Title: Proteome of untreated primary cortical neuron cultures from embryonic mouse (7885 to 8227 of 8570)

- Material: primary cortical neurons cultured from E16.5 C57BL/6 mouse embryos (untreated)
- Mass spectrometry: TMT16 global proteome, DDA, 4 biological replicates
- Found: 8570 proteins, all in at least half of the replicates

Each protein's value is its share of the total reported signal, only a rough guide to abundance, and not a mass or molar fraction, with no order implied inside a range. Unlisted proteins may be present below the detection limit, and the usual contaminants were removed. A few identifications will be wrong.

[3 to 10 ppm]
- Abitram, Protein Abitram
- Acss3, Acyl-CoA synthetase short-chain family member 3, mitochondrial
- Actr6, Actin-related protein 6
- Adra2c, Alpha-2C adrenergic receptor
- Aen, Apoptosis-enhancing nuclease
- Ak6, Adenylate kinase isoenzyme 6
- Alas1, 5-aminolevulinate synthase, non-specific, mitochondrial
- Alms1, Centrosome-associated protein ALMS1
- Alpl, Alkaline phosphatase, tissue-nonspecific isozyme
- Anapc15, Anaphase-promoting complex subunit 15
- Anapc16, Anaphase-promoting complex subunit 16
- Ankra2, Ankyrin repeat family A protein 2
- Ankrd26, Ankyrin repeat domain-containing protein 26
- Ankrd27, Ankyrin repeat domain-containing protein 27
- Ankrd29, Ankyrin repeat domain 29
- Apba3, Amyloid-beta A4 precursor protein-binding family A member 3
- Arfrp1, ADP-ribosylation factor-related protein 1
- Arhgap42, Rho GTPase-activating protein 42
- Armc2, Armadillo repeat-containing protein 2
- Armc5, Armadillo repeat-containing protein 5
- Arsg, Arylsulfatase G
- Asb13, Ankyrin repeat and SOCS box protein 13
- Asic4, Acid-sensing ion channel 4
- Asxl2, Putative Polycomb group protein ASXL2
- Avpr1a, Vasopressin V1a receptor
- Azi2, 5-azacytidine-induced protein 2
- Bach2, Transcription regulator protein BACH2
- Bahd1, Bromo adjacent homology domain-containing 1 protein
- Bbln, Bublin coiled-coil protein
- Bcar3, Breast cancer anti-estrogen resistance protein 3 homolog
- Bloc1s3, Biogenesis of lysosome-related organelles complex 1 subunit 3
- Bnip2, BCL2/adenovirus E1B 19 kDa protein-interacting protein 2
- Borcs8, BLOC-1-related complex subunit 8
- Brf1, Transcription factor IIIB 90 kDa subunit
- Bscl2, Seipin
- Cables2, CDK5 and ABL1 enzyme substrate 2
- Cabp1, Calcium binding protein 1
- Cacng2, Voltage-dependent calcium channel gamma-2 subunit
- Cacng3, Voltage-dependent calcium channel gamma-3 subunit
- Capg, Macrophage-capping protein
- Card10, Caspase recruitment domain-containing protein 10
- Casp2, Caspase-2
- Ccne1, G1/S-specific cyclin-E1
- Ccnt2, Cyclin-T2
- Cd99, CD99 antigen
- Cebpb, CCAAT/enhancer-binding protein beta
- Cerk, Ceramide kinase
- Chrm2, Muscarinic acetylcholine receptor M2
- Chsy1, Chondroitin sulfate synthase 1
- Clp1, Polyribonucleotide 5'-hydroxyl-kinase Clp1
- Col4a2, Collagen alpha-2(IV) chain
- Coq10a, Coenzyme Q-binding protein COQ10 homolog B, mitochondrial
- Coq8a, Atypical kinase COQ8A, mitochondrial
- Cr1l, Complement component receptor 1-like protein
- Cradd, Death domain-containing protein CRADD
- Crtc2, CREB-regulated transcription coactivator 2
- Cryab, Alpha-crystallin B chain
- Cth, Cystathionine gamma-lyase
- Cux2, Homeobox protein cut-like 2
- Dcaf10, DDB1- and CUL4-associated factor 10
- Ddr1, Epithelial discoidin domain-containing receptor 1
- Dennd1b, DENN domain-containing protein 1B
- Dennd4c, DENN domain-containing protein 4C
- Deptor, DEP domain-containing mTOR-interacting protein
- Dhdds, Dehydrodolichyl diphosphate synthase complex subunit Dhdds
- Dnajc1, DnaJ homolog subfamily C member 1
- Dph6, Diphthine--ammonia ligase
- Ece1, Endothelin-converting enzyme 1
- Eed, Polycomb protein EED
- Eif1ad, Probable RNA-binding protein EIF1AD
- Eif4ebp2, Eukaryotic translation initiation factor 4E-binding protein 2
- Ell, RNA polymerase II elongation factor ELL
- Eno3, Beta-enolase
- Eppk1, Epiplakin
- Ero1b, ERO1-like protein beta
- Eya3, Protein phosphatase EYA3
- Ezh2, Histone-lysine N-methyltransferase EZH2
- Fam118a, Protein FAM118A
- Fam217b, Family with sequence similarity 217, member B
- Fam3a, Protein FAM3A
- Fam8a1, Family with sequence similarity 8, member A1
- Fbxl8, F-box/LRR-repeat protein 8
- Fbxo33, F-box only protein 33
- Fbxo44, F-box only protein 44
- Fez2, Fasciculation and elongation protein zeta-2
- Fgd5, FYVE, RhoGEF and PH domain-containing protein 5
- Filip1, Filamin-A-interacting protein 1
- Fkrp, Ribitol 5-phosphate transferase FKRP
- Foxo6, Forkhead box protein O6
- Foxp2, Forkhead box protein P2
- Frat1, Proto-oncogene FRAT1
- Frmpd1, FERM and PDZ domain-containing protein 1
- Frzb, Secreted frizzled-related protein 3
- Gabrg3, Gamma-aminobutyric acid receptor subunit gamma-3
- Gca, Grancalcin
- Gins4, DNA replication complex GINS protein SLD5
- Gng3, Guanine nucleotide-binding protein G(I)/G(S)/G(O) subunit gamma-3
- Gnptg, N-acetylglucosamine-1-phosphotransferase subunit gamma
- Gpn1, GPN-loop GTPase 1
- Gpr89, Golgi pH regulator
- Gpx8, Probable glutathione peroxidase 8
- Grin2d, Glutamate receptor ionotropic, NMDA 2D
- Grm4, Metabotropic glutamate receptor 4
- Gstm7, Glutathione S-transferase Mu 7
- Gtf2h2, General transcription factor IIH subunit 2
- H2ax, Histone H2AX
- Hapstr1, HUWE1-associated protein modifying stress responses
- Herpud2, Homocysteine-responsive endoplasmic reticulum-resident ubiquitin-like domain member 2 protein
- Hikeshi, Protein Hikeshi
- Hrc, Histidine rich calcium binding protein
- Hspb1, Heat shock protein beta-1
- Ier3ip1, Immediate early response 3-interacting protein 1
- Iffo1, Non-homologous end joining factor IFFO1
- Ift70b/Ift70a1/Ift70a2, Intraflagellar transport protein 70B
- Iftap, Intraflagellar transport-associated protein
- Il1rap, Interleukin-1 receptor accessory protein
- Ilrun, Protein ILRUN
- Incenp, Inner centromere protein
- Ino80d, INO80 complex subunit D
- Ints10, Integrator complex subunit 10
- Ipo8, Importin-8
- Kansl1, KAT8 regulatory NSL complex subunit 1
- Kbtbd2, Kelch repeat and BTB domain-containing protein 2
- Kcnd1, A-type voltage-gated potassium channel KCND1
- Kcnh2, Voltage-gated inwardly rectifying potassium channel KCNH2
- Kcnip1, A-type potassium channel modulatory protein KCNIP1
- Kcnip3, Calsenilin
- Kctd6, BTB/POZ domain-containing protein KCTD6
- Kctd7, BTB/POZ domain-containing protein KCTD7
- Kdm3a, Lysine-specific demethylase 3A
- Kdm6b, Lysine-specific demethylase 6B
- Kif13a, Kinesin-like protein KIF13A
- Klf12, Krueppel-like factor 12
- Klhl12, Kelch-like protein 12
- Krba1, Protein KRBA1
- Lamtor2, Ragulator complex protein LAMTOR2
- Lca5, Lebercilin
- Lmbr1/Lmbr1l, Limb region 1 protein
- Lmf1, Lipase maturation factor 1
- Lmod1, Leiomodin-1
- Lrif1, Ligand dependent nuclear receptor interacting factor 1
- Lrp6, Low-density lipoprotein receptor-related protein 6
- Lrrc28, Leucine-rich repeat-containing protein 28
- Lrrc55, Leucine-rich repeat-containing protein 55
- Lrrn2, Leucine rich repeat protein 2, neuronal
- Lurap1l, Leucine rich adaptor protein 1-like
- Lztr1, Leucine-zipper-like transcriptional regulator 1
- Manba, Beta-mannosidase
- Map2k3, Dual specificity mitogen-activated protein kinase kinase 3
- Map3k1, Mitogen-activated protein kinase kinase kinase 1
- Map3k11, Mitogen-activated protein kinase kinase kinase 11
- Mapk15, Mitogen-activated protein kinase 15
- Mapk6, Mitogen-activated protein kinase 6
- Marchf7, E3 ubiquitin-protein ligase MARCHF7
- Mbtd1, MBT domain-containing protein 1
- Mcoln1, Mucolipin-1
- Mcrip2, MAPK regulated corepressor interacting protein 2
- Med13l, Mediator of RNA polymerase II transcription subunit 13-like
- Mlf1, Myeloid leukemia factor 1
- Mlh1, DNA mismatch repair protein Mlh1
- Mllt3, Protein AF-9
- Morc3, MORC family CW-type zinc finger protein 3
- Mospd1, Motile sperm domain-containing protein 1
- Mpdu1, Mannose-P-dolichol utilization defect 1 protein
- Mpv17, Mitochondrial inner membrane protein Mpv17
- Msantd1, Myb/SANT-like DNA-binding domain-containing protein 1
- Msantd3, Myb/SANT-like DNA-binding domain-containing protein 3
- Msl3b, MSL complex subunit 3B
- Mterf3, Transcription termination factor 3, mitochondrial
- Mthfs, 5-formyltetrahydrofolate cyclo-ligase
- Mtmr4, Phosphatidylinositol-3,5-bisphosphate 3-phosphatase MTMR4
- Mtrr, Methionine synthase reductase
- Mynn, Myoneurin
- Myo1e, Unconventional myosin-Ie
- N4bp2l1, NEDD4-binding protein 2-like 1
- Napepld, N-acyl-phosphatidylethanolamine-hydrolyzing phospholipase D
- Narf, Nuclear prelamin A recognition factor
- Ncoa4, Nuclear receptor coactivator 4
- Nfat5, Nuclear factor of activated T-cells 5
- Nfic, Nuclear factor 1 C-type
- Nhlrc1, E3 ubiquitin-protein ligase NHLRC1
- Nhlrc3, NHL repeat-containing protein 3
- Nhsl3, NHS-like protein 3
- Nipa1, Magnesium transporter NIPA1
- Nkd2, Protein naked cuticle homolog 2
- Nme3, Nucleoside diphosphate kinase 3
- Nnmt, Nicotinamide N-methyltransferase
- Nog, Noggin
- Nol11, Nucleolar protein 11
- Npm3, Nucleoplasmin-3
- Nqo1, NAD(P)H dehydrogenase [quinone] 1
- Nr2c2ap, Nuclear receptor 2C2-associated protein
- Oprl1, Nociceptin receptor
- Orai2, Protein orai-2
- P2rx7, P2X purinoceptor 7
- Pald1, Paladin
- Pank3, Pantothenate kinase 3
- Pcdha11, Protocadherin alpha 11
- Pcdhb19, Protocadherin beta 19
- Pcdhb22, Protocadherin beta 22
- Pcdhga5, Protocadherin gamma A5
- Pcdhgb4, Protocadherin gamma B4
- Pcnt, Pericentrin
- Pdcd2l, Programmed cell death protein 2-like
- Pde6d, Retinal rod rhodopsin-sensitive cGMP 3',5'-cyclic phosphodiesterase subunit delta
- Pdss1, All trans-polyprenyl-diphosphate synthase PDSS1
- Pex39, Peroxisomal biogenesis factor 39
- Phactr2, Phosphatase and actin regulator
- Phka2, Phosphorylase b kinase regulatory subunit alpha, liver isoform
- Phospho1, Phosphoethanolamine/phosphocholine phosphatase
- Pkig, cAMP-dependent protein kinase inhibitor gamma
- Plcxd2, PI-PLC X domain-containing protein 2
- Plekha7, Pleckstrin homology domain-containing family A member 7
- Pltp, Phospholipid transfer protein
- Pnma8a, Paraneoplastic antigen-like protein 8A
- Poll, DNA polymerase lambda
- Pop7, Ribonuclease P protein subunit p20
- Porcn, Protein-serine O-palmitoleoyltransferase porcupine
- Ppfibp2, Liprin-beta-2
- Ppm1d, Protein phosphatase 1D
- Prdm15, PR domain zinc finger protein 15
- Prkx, cAMP-dependent protein kinase catalytic subunit PRKX
- Prmt2, Protein arginine N-methyltransferase 2
- Prox1, Prospero homeobox protein 1
- Prrg3, Transmembrane gamma-carboxyglutamic acid protein 3
- Prss23, Serine protease 23
- Ptar1, Protein prenyltransferase alpha subunit repeat containing 1
- Ptdss2, Phosphatidylserine synthase 2
- Pts, 6-pyruvoyl tetrahydrobiopterin synthase
- Q5XFZ0, UPF0711 protein C18orf21 homolog
- Q6GQU0, UPF0524 protein C3orf70 homolog
- Qtrt2, Queuine tRNA-ribosyltransferase accessory subunit 2
- Rassf5, Ras association domain-containing protein 5
- Rbmxl2
- Rcor2, REST corepressor 2
- Rhbdd3, Rhomboid domain-containing protein 3
- Rimkla, N-acetylaspartylglutamate synthase A
- Riox2, Ribosomal oxygenase 2
- Rlbp1, Retinaldehyde-binding protein 1
- Rlig1, RNA ligase 1
- Rnaset2b/Rnaset2a, Ribonuclease T2-B
- Rpe, Ribulose-phosphate 3-epimerase
- Rrm2, Ribonucleoside-diphosphate reductase subunit M2
- Rsl24d1, Probable ribosome biogenesis protein RLP24
- Rxylt1, Ribitol-5-phosphate xylosyltransferase 1
- Sac3d1, SAC3 domain-containing protein 1
- Samd5, Sterile alpha motif domain-containing protein 5
- Scyl3, Protein-associating with the carboxyl-terminal domain of ezrin
- Sec14l2, SEC14-like protein 2
- Sec22a, Vesicle-trafficking protein SEC22a
- Sema4b, Semaphorin-4B
- Sema5a, Semaphorin-5A
- Senp2, Sentrin-specific protease 2
- Sirt4, NAD-dependent protein lipoamidase sirtuin-4, mitochondrial
- Slc16a2, Monocarboxylate transporter 8
- Slc29a2, Equilibrative nucleoside transporter 2
- Slc38a1, Sodium-coupled neutral amino acid symporter 1
- Slc5a3, Sodium/myo-inositol cotransporter
- Slx1b, Structure-specific endonuclease subunit SLX1
- Smim18, Small integral membrane protein 18
- Smim19, Small integral membrane protein 19
- Snap23, Synaptosomal-associated protein 23
- Snrpd1, Small nuclear ribonucleoprotein Sm D1
- Soat1, Sterol O-acyltransferase 1
- Srd5a3, Polyprenal reductase
- Stx3, Syntaxin-3
- Stxbp3, Syntaxin-binding protein 3
- Svbp, Small vasohibin-binding protein
- Swsap1, ATPase SWSAP1
- Synpo2l, Synaptopodin 2-like protein
- Syt9, Synaptotagmin-9
- Sytl5, Synaptotagmin-like protein 5
- Taf5, Transcription initiation factor TFIID subunit 5
- Tbc1d14, TBC1 domain family member 14
- Tbpl1, TATA box-binding protein-like 1
- Tbrg1, Transforming growth factor beta regulator 1
- Tceanc2, Transcription elongation factor A N-terminal and central domain-containing protein 2
- Tead1, Transcriptional enhancer factor TEF-1
- Tent4b, Terminal nucleotidyltransferase 4B
- Tesk1, Dual specificity testis-specific protein kinase 1
- Tet2, Methylcytosine dioxygenase TET2
- Tex30, Testis-expressed protein 30
- Tfdp1, Transcription factor Dp-1
- Tlcd3b, Ceramide synthase
- Tmem108, Transmembrane protein 108
- Tmem129, E3 ubiquitin-protein ligase TM129
- Tmem135, Transmembrane protein 135
- Tmem158, Transmembrane protein 158
- Tmem169, Transmembrane protein 169
- Tmem176b, Transmembrane protein 176B
- Tmem256, Transmembrane protein 256
- Tmem38b, Trimeric intracellular cation channel type B
- Tmem41a, Transmembrane protein 41A
- Tmem74, Transmembrane protein 74
- Togaram1, TOG array regulator of axonemal microtubules protein 1
- Top1mt, DNA topoisomerase I, mitochondrial
- Topaz1, Protein TOPAZ1
- Topors, E3 ubiquitin-protein ligase Topors
- Tox, Thymocyte selection-associated high mobility group box protein TOX
- Tprn, Taperin
- Trmt61a, tRNA (adenine(58)-N(1))-methyltransferase catalytic subunit TRMT61A
- Trp53i11, Tumor protein p53-inducible protein 11
- Trpc4ap, Short transient receptor potential channel 4-associated protein
- Trpm7, Transient receptor potential cation channel subfamily M member 7
- Tspan3, Tetraspanin-3
- Tspan31, Tetraspanin-31
- Ttc39c, Tetratricopeptide repeat protein 39C
- Ttc8, Tetratricopeptide repeat protein 8
- Tuba1b, Tubulin alpha-1B chain
- Tuba8, Tubulin alpha-8 chain
- Tubgcp6, Gamma-tubulin complex component 6
- Tulp3, Tubby-related protein 3
- Tusc2, Tumor suppressor candidate 2
- Twsg1, Twisted gastrulation protein homolog 1
- Uaca, Uveal autoantigen with coiled-coil domains and ankyrin repeats
- Ube2w, Ubiquitin-conjugating enzyme E2 W
- Usp2, Ubiquitin carboxyl-terminal hydrolase 2
- Usp21, Ubiquitin carboxyl-terminal hydrolase 21
- Usp6nl, USP6 N-terminal-like protein
- Vcf2, VCP nuclear cofactor family member 2
- Vkorc1, Vitamin K epoxide reductase complex subunit 1
- Vmn2r71, Vomeronasal 2, receptor 71
- Vstm2b, V-set and transmembrane domain-containing protein 2B
- Xpa, DNA repair protein complementing XP-A cells homolog
- Yae1d1, Yae1 domain containing 1
- Yeats2, YEATS domain-containing protein 2
- Yju2b, Probable splicing factor YJU2B
- Ypel3/Ypel1/Ypel2, Protein yippee-like 3
- Zbtb10, Zinc finger and BTB domain containing 10
- Zbtb38, Zinc finger and BTB domain-containing protein 38
- Zc3h3, Zinc finger CCCH domain-containing protein 3
- Zeb1, Zinc finger E-box-binding homeobox 1
- Zfp180, Zinc finger protein 180
- Zfp275, Zinc finger protein 275
- Zfp597, Zinc finger protein 597
- Zfp607a, Zinc finger protein 607A
- Zfp869, Zinc finger protein 869
- Zfp91, E3 ubiquitin-protein ligase ZFP91
- Znf276, Zinc finger protein 276
- Znf511, Zinc finger protein 511
- Znf526, Zinc finger protein 526
- Znf746, Zinc finger protein 746
- Zzz3, ZZ-type zinc finger-containing protein 3